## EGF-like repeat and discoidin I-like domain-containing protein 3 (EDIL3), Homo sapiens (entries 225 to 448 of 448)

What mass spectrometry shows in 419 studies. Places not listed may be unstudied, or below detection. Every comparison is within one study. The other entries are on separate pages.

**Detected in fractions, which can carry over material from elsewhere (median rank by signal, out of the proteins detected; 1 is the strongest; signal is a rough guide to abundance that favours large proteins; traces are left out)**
dental pulp stem cells, culture medium: no. 130 of 2300 (1 study)
Expi293F cells, extracellular vesicles: no. 150 of 2900 (1 study)
brain microvascular endothelial cells, extracellular vesicles: no. 110 of 1500 (1 study)
U251 cells, culture medium: no. 40 of 200 (1 study)
HEK293 cells, exported nanoparticle-condensate complexes: no. 160 of 2500 (1 study)
LN-229 cells, culture medium: no. 49 of 200 (1 study)
MDA-MB-231 cells, culture medium: no. 180 of 2700 (3 studies, 100 to 510)
A549 cells, late endosomes (Homo sapiens with Influenza A virus): no. 310 of 7200 (1 study)
placental mesenchymal stromal cells, extracellular vesicles: no. 110 of 880 (1 study)
engineered vascular tissue, ECM-enriched extract (guanidine): no. 330 of 7800 (1 study)
mesenchymal stromal cells, extracellular vesicles: no. 190 of 2200 (1 study)
cerebrospinal fluid, extracellular vesicles: no. 150 of 1300 (1 study)
U-87 MG cells, extracellular vesicles: no. 60 of 210 (1 study)
HCC4011 cells, culture medium: no. 120 of 850 (1 study)
lung cancer cell lines, culture medium: no. 280 of 4100 (1 study)
trophectoderm stem cells, cell surface: no. 140 of 1000 (1 study)
bone marrow mesenchymal stromal cells, culture medium: no. 220 of 1900 (1 study)
HEK293T cells, extracellular vesicles: no. 260 of 2300 (4 studies, 57 to 500)
fibroblasts, culture medium: no. 110 of 400 (1 study)
aortic valve, extracellular vesicles: no. 160 of 900 (1 study)
iPSC-derived cardiac fibroblast matrix, decellularized extracellular matrix: no. 430 of 5700 (1 study)
carotid atherosclerotic plaque, extracellular vesicles: no. 180 of 980 (2 studies, 99 to 260)
aortic valve, core matrisome extract: no. 160 of 740 (1 study)
mesenchymal stem cells, culture medium: no. 180 of 950 (1 study)
H1975 cells, culture medium: no. 150 of 640 (1 study)
RPE-1 cells, cell-derived extracellular matrix: no. 230 of 1200 (1 study)
HEK293 cells, extracellular vesicles: no. 180 of 770 (1 study)
keratinocytes, culture medium: no. 230 of 1200 (1 study)
U2OS cells, SDS-insoluble fraction: no. 220 of 1000 (1 study)
cancer-associated fibroblasts, culture medium: no. 470 of 4100 (1 study)
DOK cells, migrasomes: no. 360 of 2300 (1 study)
MRC-5 cells, membranes: no. 420 of 2800 (1 study)
HaCaT cells, culture medium: no. 310 of 1300 (1 study)
ARPE-19 cells, early endosomes: no. 450 of 2600 (1 study)
glioblastoma cells, culture medium: no. 440 of 2400 (1 study)
HaCaT cells, cell surface: no. 300 of 1100 (1 study)
iPSC-derived motor neurons, synaptosomes: no. 540 of 3300 (1 study)
AC16 cells, extracellular vesicles: no. 420 of 2000 (1 study)
myoblasts, membranes: no. 520 of 3000 (1 study)
amniotic fluid, extracellular vesicles: no. 570 of 3400 (3 studies, 540 to 1000)
aorta, anion exchange late peak: no. 410 of 1700 (1 study)
OMM2.5 cells, extracellular vesicles: no. 410 of 1600 (1 study)
HEK293T cells, culture medium: no. 430 of 1600 (1 study)
brain white matter, myelin: no. 740 of 4600 (1 study)
A549 cells, early endosomes (Homo sapiens with Influenza A virus): no. 980 of 7400 (1 study)
aorta, whole extract: no. 530 of 2000 (1 study)
pancreatic stellate cells, cell surface: no. 520 of 1800 (1 study)
white matter, extracellular vesicles: no. 780 of 3500 (1 study)
glioblastoma cells, mitochondria-associated membranes: no. 1200 of 7500 (1 study)
U2OS cells, chromatin: no. 950 of 4100 (2 studies, 620 to 1300)
colorectal cancer cell lines, culture medium: no. 960 of 4100 (1 study)
iPSC-derived cortical neurons, insoluble fraction: no. 870 of 3200 (1 study)
angular gyrus, sarkosyl-insoluble fraction: no. 1500 of 7500 (1 study)
pancreatic cancer cell lines, cell surface: no. 1100 of 3600 (1 study)
angular gyrus, Sarkosyl-soluble fraction: no. 1100 of 4000 (1 study)
pancreatic cancer cell lines, culture medium: no. 1200 of 4100 (1 study)
SK-N-BE(2)-C cells, plasma membrane: no. 1400 of 4900 (1 study)
IMR-90 cells, soluble fraction: no. 1700 of 7100 (1 study)
IMR-90 cells, insoluble fraction: no. 1800 of 7300 (1 study)
NGP cells, plasma membrane: no. 1600 of 5500 (1 study)

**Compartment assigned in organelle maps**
cytoplasm (UniProt gives secreted): MRC-5 cells, fibroblasts
plasma membrane: MRC-5 cells, fibroblasts

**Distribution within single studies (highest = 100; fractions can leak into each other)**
thyroid cancer cells 100, central nervous system cancer cell lines 71, kidney cancer cell lines 60, bone cancer cell lines 29, down to large intestine cancer cell lines 6
hCMEC/D3 cells plasma membrane 100, hCMEC/D3 cells crude membranes 73, HBMEC/ciB cells plasma membrane 4, HBMEC/ciB cells crude membranes 4
HCC1187 cells 100, BT-549 cells 67, HCC1937 cells 18, HCC1954 cells 16, down to LCC2 cells 12
MDA-MB-157 cells 100, HCC1143 cells 36, SUM149PT cells 24, HCC38 cells 24, down to T47D cells 15
BT-549 cells 100, MDA-MB-231 cells 71, SUM185PE cells 35, MDA-MB-453 cells 33, down to HCC2157 cells 31
cortical neurons 100
ECRF24 cells 100, Caki-2 cells 27, ACHN cells 16, Caki-1 cells 10
MDA-MB-231 cells extracellular vesicles 100, ZR-75 cells extracellular vesicles 1, MDA-MB-453 cells extracellular vesicles 1, MCF7 cells extracellular vesicles 1
iPSC-derived endothelial cells 100, HUVEC 45, induced pluripotent stem cells 17
fractions of trophectoderm stem cells: extracellular vesicles 100, nanovesicles 1
U2OS cells 100, RPE1 cells 81, HEK293T cells 4, HCT116 cells 4
NCI-H2030 cells 100, SK-MEL-147 cells 93, LPS141 cells 72, NCI-H1975 cells 39
lung cancer cell lines culture medium 100, cancer-associated fibroblasts culture medium 57, colorectal cancer cell lines culture medium 34, pancreatic cancer cell lines culture medium 25
GAMG cells 100, U2OS cells 8, K562 cells 1, Jurkat cells 1, down to A549 cells 1
NCI-H1975 cells culture medium 100, NCI-H23 cells culture medium 6
GIN31 cells 100, GIN28 cells 63, GIN8 cells 49, astrocytes 19
GIN31 cells membranes 100, GIN8 cells membranes 61, GIN28 cells membranes 49, astrocytes membranes 12
BT-549 cells 100, MDA-MB-231 cells 37, MCF10A cells 2
fractions of aorta: anion exchange late peak 100, whole extract 46, anion exchange early peak 16
fractions of MDA-MB-231 cells: small extracellular vesicles 100, large extracellular vesicles 33, motile vesicles 9, blebbisomes 6

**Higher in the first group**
human A549 lung adenocarcinoma cells; bleomycin (60 ug/mL, 72 h) vs DMSO control: 1.9-fold (n=5)
human ASC/TERT1 adipose-derived mesenchymal stem cells carrying an empty vector; osteogenic induction for 14 days vs growth medium (day 0), mock control cells: quantified only in mock day 14 (n=3)
human ASC/TERT1 adipose-derived mesenchymal stem cells carrying a control shRNA vector; osteogenic induction for 14 days vs growth medium (day 0), control shRNA cells: 35-fold (n=3)
extracellular vesicles from conditioned medium of human bone marrow mesenchymal stromal cells vs extracellular vesicles prepared from unconditioned platelet lysate-supplemented culture medium; active MSC-EV preparations vs platelet lysate EV control: 17-fold (n=3)
human BT-549 breast cancer cells vs human MCF-10A breast epithelial cells; BT-549 triple-negative breast cancer cells vs non-tumorigenic MCF-10A cells: 53-fold (n=9)
primary human coronary artery endothelial cells cultured for 7 days; 1% O2 vs 20% O2 for 7 days: quantified only in 1% O2 (n=5)
cortical neurons differentiated from human induced pluripotent stem cells vs neural progenitor cells differentiated from human induced pluripotent stem cells; neurons vs neural progenitor cells: quantified only in Neurons (n=6)
10-week cortical organoids differentiated from human induced pluripotent stem cells vs human induced pluripotent stem cells (UCLiOO017-A-1 line); cortical organoids (IDMA medium) vs undifferentiated iPSCs: 2.1-fold (n=3)
10-week cortical organoids differentiated from human induced pluripotent stem cells vs human induced pluripotent stem cells (UCLiOO017-A-1 line); cortical organoids (BrainPhys medium) vs undifferentiated iPSCs: 6.5-fold (n=3)
cultured human cells (FamC set); Torin plus ATR inhibitor vs Torin alone: 1.9-fold (n=4)
cultured human cells (FamB set); Torin vs DMSO: 1.6-fold (n=4)
cultured human cells (FamB set); Torin plus ATR inhibitor vs Torin alone: 1.6-fold (n=4)
human neural stem cells differentiated in culture for 14 days vs human neural stem cells in culture; 14 days of differentiation (PBS) vs undifferentiated: 6.5-fold (n=3)
human EW-1 Ewing sarcoma cells with doxycycline-inducible EWSR1-FLI1 shRNA; doxycycline-induced EWSR1-FLI1 knockdown vs untreated: 2-fold (n=3)
conditioned medium of patient-derived human glioblastoma cell lines MGG4, MGG6 and MGG8; differentiated glioma cells vs glioma stem-like cells: quantified only in differentiated cells (n=3)
human HEK293 cells; alternative oxidase expression vs none, in COX6B1 knockout cells: 5.4-fold (n=3, technical repeats)
human HEK293 cells; AOX expression in COX6B1 knockout vs COX6B1 knockout: 2.4-fold (n=3)
human HEK293 cells; ATP5F1B knockout vs wild type: 1.5-fold (n=3)
human HepG2 cells; simvastatin (25 µM, 48 h) vs vehicle control: 2.7-fold (n=3, technical repeats)
human HT-1080 fibrosarcoma cells; RSL3 vs vehicle (DMSO): 2.5-fold (n=3)
cultured human umbilical vein endothelial cells; interferon gamma vs untreated: 2.5-fold (n=3)
NP-40-insoluble fraction of human IMR90 lung fibroblasts; replicative senescent vs proliferative: 1.7-fold (n=4)
NP-40-insoluble fraction of human IMR90 lung fibroblasts; replicative senescent vs proliferative, both ATP-supplemented: 1.7-fold (n=4)
NP-40-soluble fraction of human IMR90 lung fibroblasts; replicative senescent vs proliferative: 1.6-fold (n=4)
NP-40-soluble fraction of human IMR90 lung fibroblasts; replicative senescent vs proliferative, both ATP-supplemented: 1.7-fold (n=4)
total lysate of human IMR90 lung fibroblasts; replicative senescent vs proliferative: 1.6-fold (n=4)
human IMR90 lung fibroblasts; replicative senescent vs proliferative cells: 1.6-fold (n=4)
human IMR90 lung fibroblasts; replicative senescence vs proliferative cells: 1.5-fold (n=4)
human IMR90 lung fibroblasts; replicative senescence vs proliferative: 1.7-fold (n=4)
human IMR90 lung fibroblasts; replicative senescence vs proliferative, both treated with 8 uM Bortezomib for 4 h: 1.6-fold (n=4)
human hiPSC-derived Ngn2-induced neurons vs human hiPSCs; Ngn2-induced neurons (18 days) vs hiPSCs: 180-fold (n=2)
human iPSC-derived NGN2-induced glutamatergic neurons; differentiation time point 10 vs time point 1: 3.4-fold (n=2)
H9 human embryonic stem cells differentiating into induced neurons by NGN2 induction; day 6 vs day 0 of neuronal differentiation: 1.4-fold (n=2)
H9 human embryonic stem cells differentiating into induced neurons by NGN2 induction; day 10 vs day 0 of neuronal differentiation: 1.7-fold (n=2)
H9 human embryonic stem cells differentiating into induced neurons by NGN2 induction; day 12 vs day 0 of neuronal differentiation: 2.3-fold (n=2)
day-12 induced neurons derived from human H9 embryonic stem cells; FAM134A/B/C triple knockout vs wild type: 1.4-fold (n=3)
day-12 induced neurons derived from human H9 embryonic stem cells; FAM134A/B/C, TEX264 and CCPG1 quintuple knockout vs wild type: 1.3-fold (n=3)
human iPSC-derived NGN2-induced glial-free excitatory neurons (igNeurons) differentiated from iPSCs; 9 days of differentiation vs undifferentiated iPSCs: 55-fold (n=3)
human iPSC-derived NGN2-induced glial-free excitatory neurons (igNeurons) differentiated from iPSCs; day 15 vs day 9 of differentiation: 1.8-fold (n=3)
human iPSC-derived NGN2-induced glial-free excitatory neurons (igNeurons) differentiated from iPSCs; day 40 neurons vs undifferentiated iPSCs: 150-fold (n=3)
human iPSC-derived cells carrying doxycycline-inducible NGN2, cultured feeder-free; day 7 of neuronal induction vs undifferentiated iPSCs: 32-fold (n=3)
human iPSC-derived cells carrying doxycycline-inducible NGN2, cultured feeder-free; day 14 of neuronal induction vs undifferentiated iPSCs: 49-fold (n=3)
human induced pluripotent stem cells 201B7 vs human dermal fibroblasts HDF1388 in culture; iPSC 201B7 vs parental dermal fibroblasts: 2.2-fold (n=3)
decellularized extracellular matrix deposited by iPSC-derived cardiac fibroblasts; pro-fibrotic conditions (no bFGF, higher seeding density) vs control (bFGF): 4.1-fold (n=3)
human iPSC-derived cardiomyocytes; day 60 vs day 5 of maturation, cTnC D65A mutant: 5.5-fold (n=3)
human iPSC-derived endothelial cells vs human induced pluripotent stem cells; iPSC-derived endothelial cells (day 21) vs undifferentiated iPSCs: 4.8-fold (n=3)
human induced pluripotent stem cells differentiated into keratinocytes in culture; day 17 of differentiation vs day 0: 2-fold (n=5)
human KOLF2.1J iPSCs differentiated into neurons in culture; day 3 of neuronal differentiation vs undifferentiated iPSCs: 4.8-fold (n=5)
human KOLF2.1J iPSCs differentiated into neurons in culture; day 7 of neuronal differentiation vs undifferentiated iPSCs: 95-fold (n=5)
human KOLF2.1J iPSCs differentiated into neurons in culture; day 10 of neuronal differentiation vs undifferentiated iPSCs: 140-fold (n=5)
human KOLF2.1J iPSCs differentiated into neurons in culture; day 14 of neuronal differentiation vs undifferentiated iPSCs: 200-fold (n=5); this study has 2 more such comparisons
human NGN3-inducible iPSC-derived neurons (NGN3m line) differentiated in culture; day 5 vs day 0 of doxycycline-induced NGN3 differentiation: 21-fold (n=3)
human NGN3-inducible iPSC-derived neurons (NGN3m line) differentiated in culture; day 5 vs day 3 of doxycycline-induced NGN3 differentiation: 9-fold (n=3)
iPSC-derived kidney organoids at day 25 of differentiation; hypoxia (1% O2, 48 h) then 5-day normoxic recovery vs normoxia at day 25: 2.9-fold (n=4)
human LUHMES cells differentiated towards neurons in culture; day 15 of differentiation vs day 0, wild type: quantified only in WT day 15 (n=3)
human MDA-MB-231 breast cancer cells; PLXNB2 siRNA knockdown vs control siRNA, both as clusters: 1.7-fold (n=3)
human MDA-MB-231 breast cancer cells; palbociclib (7 days) vs DMSO, in serum-containing medium: 2.5-fold (n=2)
human MDA-MB-231 breast cancer cells; palbociclib (7 days) vs DMSO, serum-free medium for the last 24 h: 1.5-fold (n=3)
human MDA-MB-231 breast cancer cells vs human MCF-10A breast epithelial cells; MDA-MB-231 triple-negative breast cancer cells vs non-tumorigenic MCF-10A cells: 20-fold (n=9)
human MDA-MB-231 triple-negative breast cancer cells; radioresistant vs parental (radiosensitive): 4.2-fold (n=3)
human MHH-ES-1 Ewing sarcoma cells with doxycycline-inducible EWSR1-FLI1 shRNA; doxycycline-induced EWSR1-FLI1 knockdown vs untreated: 1.9-fold (n=3)
human iPSC-derived patterned motor neurons; differentiation time point 10 vs time point 1: 3.6-fold (n=2)
human MRC-5 lung fibroblast cells; baicalein vs control, both stimulated with TGF-β1: 1.6-fold (n=3)
primary human myotubes differentiated in culture from skeletal muscle myoblasts in serum-free medium; day 10 vs day 1 of differentiation, without IGF1: 3.1-fold (n=4)
human PANC-1 pancreatic cancer cells; RMC-7977 (24 h) vs DMSO: 2-fold (n=3)
human PANC-1 pancreatic cancer cells; RMC-7977 (168 h) vs DMSO: 5.8-fold (n=3)
human PC3 cells; compound T (48 h) vs DMSO: 3-fold (n=3)
human PSN1 pancreatic cancer cells; JNJ-64619178 plus indisulam (96 h) vs DMSO: 1.8-fold (n=8)
human RD-ES Ewing sarcoma cells with doxycycline-inducible EWSR1-FLI1 shRNA; doxycycline-induced EWSR1-FLI1 knockdown vs untreated: 2.7-fold (n=3)
human RPE1 cells arrested in G1 with palbociclib; palbociclib 6 days vs 2 days: 1.6-fold (n=3)
in vitro differentiated human SGBS adipocytes; 10 µM TBBPA vs DMSO (8 days): 1.9-fold (n=4)
human SH-SY5Y neuroblastoma cells; differentiation for 10 days vs undifferentiated, wild type: 1.8-fold (n=3)
human U251 glioblastoma cells under continuous temozolomide treatment; temozolomide for 6 days vs untreated: 1.9-fold (n=5)
human U251 glioblastoma cells under continuous temozolomide treatment; temozolomide for 10 days vs untreated: 2.4-fold (n=5)
human U251 glioblastoma cells under continuous temozolomide treatment; temozolomide for 13 days vs untreated: 2.5-fold (n=5)
secreted proteins in culture medium of human WI-26 fibroblasts; GRASP55 knockout vs wild type: 3-fold (n=4)
human WI-38 fibroblast cells; aging vs control: 1.9-fold

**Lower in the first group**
human AC16 cardiomyocyte cell line cells; shRPL3 with RPL3L expression vs parental RPL3-expressing cells, both with doxycycline for 8 days: 1.6-fold (n=3)
concentrated conditioned medium of human bone marrow-derived multipotent stromal cells cultured in serum-free medium; CHIR99021 vs untreated: 1.7-fold (n=4)
concentrated conditioned medium of human bone marrow-derived multipotent stromal cells cultured in serum-free medium; CHIR99021 plus IFN-gamma vs untreated: 1.8-fold (n=4)
concentrated conditioned medium of human bone marrow-derived multipotent stromal cells cultured in serum-free medium; CHIR99021 plus IFN-gamma vs IFN-gamma alone: 1.5-fold (n=4)
human pluripotent stem cell-derived cardiac organoids; directed maturation protocol vs serum-free protocol: 1.7-fold (n=4)
human carotid artery tissue; complicated lesion vs atheromatous plaque: quantified only in Atheroma (n=5)
human cerebral organoids derived from stem cells; day 25 vs day 0 of differentiation: 1.9-fold (n=4)
human cerebral organoids derived from stem cells; day 43 vs day 0 of differentiation: 1.4-fold (n=4)
conditioned basal media from primary human coronary artery smooth muscle cells; wild-type anastellin (30 µM, 24 h) vs untreated: 1.5-fold (n=3)
conditioned basal media from primary human coronary artery smooth muscle cells; L37AY40A mutant anastellin (30 µM, 24 h) vs untreated: 1.6-fold (n=3)
cultured human cells (FamB set); Torin plus CK2 inhibitor vs Torin alone: 1.6-fold (n=4)
normal human dermal fibroblasts cultured in vitro; conversion into adipocyte-like cells vs non-converted fibroblasts: 14-fold (n=6)
embryoid bodies differentiated from human HS980 embryonic stem cells vs human HS980 embryonic stem cells; embryoid body differentiation vs undifferentiated stem cells: 1.7-fold (n=3)
culture medium of human HaCaT keratinocytes; V8 protease (24 h) vs vehicle control: 2.7-fold (n=5)
human HCC827 lung adenocarcinoma cells; gefitinib-resistant HCC827/GR vs parental HCC827: 3.1-fold (n=3)
human HEK293 cells; BI03058451 (1 µM, 24 h) vs DMSO: 2.5-fold (n=3)
human HEK293 cells; cycloheximide (100 µg/ml, 24 h) vs DMSO: 2.4-fold (n=3)
human HEK293 cells; CC-885 (1 µM, 24 h) vs DMSO: 2.3-fold (n=3)
human HEK293 cells; MFN2-FLAG re-expression vs MFN2 knockout: 1.7-fold (n=5)
human HEK293 cells; COX6B1 knockout vs wild type: 1.5-fold (n=3)
mitoplasts from human HEK293 cells; ATPAF1, ATPAF2 and FMC1 triple knockout vs wild type: 2-fold (n=2)
human HMC3 microglial cells; narciclasine (24 h) vs DMSO: 3.5-fold (n=3)
human HT-1080 cells; PSTK knockout vs wild type, both treated with BSO: quantified only in wild type + BSO (n=5)
induced hepatocytes differentiated from human iPSCs in culture vs human induced pluripotent stem cells; induced hepatocytes vs iPSCs, both control: quantified only in iPSC control (n=5)
H9 human embryonic stem cells differentiating into induced neurons by NGN2 induction; day 1 vs day 0 of neuronal differentiation: 1.5-fold (n=2)
H9 human embryonic stem cells differentiating into induced neurons by NGN2 induction; day 2 vs day 0 of neuronal differentiation: 1.5-fold (n=2)
fresh-frozen tumour tissue from patients with liver or bile duct cancers; hepatocellular carcinoma vs intrahepatic cholangiocarcinoma on normal liver: 4.2-fold (n=6)
human MDA-MB-231 breast cancer cells; Melbourne Medium vs conventional DMEM, both in 2D culture: 2.7-fold (n=4)
human MDA-MB-231 breast cancer cells; wild-type CXCR4 overexpression vs control: 2.3-fold (n=3)
primary human myotubes differentiated in culture from skeletal muscle myoblasts in serum-free medium; IGF1 supplementation vs none, day 10 of differentiation: 2.3-fold (n=4)
human induced pluripotent stem cell-derived retinal pigment epithelium monolayers; 12 h after enzymatic dissociation vs undissociated monolayer: 1.5-fold (n=3)
human induced pluripotent stem cell-derived retinal pigment epithelium monolayers; 48 h after enzymatic dissociation vs undissociated monolayer: 1.5-fold (n=3)
human RPE1 cells arrested in G1 with palbociclib; palbociclib alone (enlarged) vs palbociclib plus Torin1 for 6 days: 2.3-fold (n=3)
human SK-N-SH neuroblastoma cells; Japanese encephalitis virus infection vs mock: 3.8-fold (n=3)
human SK-N-SH neuroblastoma cells; West Nile virus infection vs mock: 2.6-fold (n=3)
human pluripotent stem cells differentiating into cerebral organoids; 4 days vs 0 min of differentiation: 1.3-fold (n=4)
human U-2 OS osteosarcoma cells; CPSF6 knockdown vs non-silencing control, both at 37 °C: 2-fold (n=4)
human U-2 OS osteosarcoma cells; CPSF6 knockdown vs non-silencing control, both at 32 °C: 1.7-fold (n=4)
human U-2 OS osteosarcoma cells; CPSF6 knockdown vs non-silencing control, both at 39 °C: 2-fold (n=4)
human U-2 OS osteosarcoma cells; 32 °C vs 37 °C in non-silencing control cells: 2-fold (n=4)
human U-2 OS osteosarcoma cells; 32 °C vs 37 °C in CPSF6 knockdown cells: 1.7-fold (n=4)
chromatin fraction of human U2OS cells; H2O2 (60 min) vs untreated: 1.5-fold (n=4)
human WaGa Merkel cell carcinoma cells; TA shRNA knockdown vs wild type (10 days): 2.4-fold (n=3)
laser-microdissected formalin-fixed post-mortem human brain tissue; MS chronic inactive lesion vs control white matter: quantified only in control white matter (n=3)

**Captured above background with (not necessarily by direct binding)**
lysosome immunoprecipitations from human 293T cells expressing tagged TMEM192; TMEM192-3xHA vs TMEM192-2xFLAG IP, in TECPR2 mutant cells: quantified only in MUT HA LysoIP (n=4)
streptavidin pull-downs from human U87MG glioma cells; endocytosed biotinylated capture vs control capture, normoxia: 2.5-fold (n=3)

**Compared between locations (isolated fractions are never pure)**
Homo sapiens A549 cells; late vs early endosomes, infected without amphotericin B: 4.9-fold higher (n=3)
Homo sapiens culture medium; amniotic mesenchymal stem cell medium vs amniotic epithelial cell medium: quantified only in hAMSC medium (n=3)
guanidine-HCl extracts of thoracic aortic aneurysm tissue from patients; anion exchange early peak vs protein extract: 2.8-fold lower (n=3)
guanidine-HCl extracts of thoracic aortic aneurysm tissue from patients; anion exchange late peak vs early peak: 6.1-fold higher (n=3)
Homo sapiens culture medium; CAF secretome vs colorectal cancer cell secretome: 1.7-fold higher (n=9)
small extracellular vesicles from human cardiac progenitor cell cultures, SEC-separated; P3 vs P2 subpopulation: 3.4-fold lower (n=4)
cortical brain tissue of healthy adult humans; isolated cerebral vessels vs bulk cortical tissue: 2.9-fold lower (n=4)
Homo sapiens cerebrospinal fluid; extracellular vesicles vs input CSF: 400-fold higher (n=2, technical repeats)
Homo sapiens foreskin fibroblasts; nuclear vs cytoplasmic fraction, mock-infected: 3.6-fold higher (n=3)
Homo sapiens plasma membrane; HBMEC/ciB vs hCMEC/D3 plasma membrane: 26-fold lower (n=3)
Homo sapiens; immortalized HCMEC/D3 cells vs primary HBMVEC: 4.2-fold higher (n=3)
Homo sapiens; hiPS cells vs HEK293 cells, both carrying inducible KRAB-dCas9: 15-fold higher (n=3)
Homo sapiens iPSC-derived cortical neurons; neurites vs somata, wild-type ZNF804A: 2.7-fold higher (n=5)
Homo sapiens extracellular vesicles; MDA-MB-231 exosomes vs MCF7 exosomes: 180-fold higher (n=4)
extracellular vesicles from human MDA-MB-231 breast cancer cells; MoVes vs small EVs: 11-fold lower (n=3)
serum-free conditioned medium of human MRC5 lung fibroblasts; extracellular vesicle fraction vs soluble factor fraction: 13-fold higher (n=5)
Homo sapiens; subacromial bursa vs supraspinatus tendon: 2.7-fold lower (n=7)
Homo sapiens; fibroblast-like synoviocytes vs mesenchymal stromal cells: 13-fold lower (n=5)
Homo sapiens trophectoderm stem cells; extracellular vesicles vs whole cell lysate: 1600-fold higher (n=6)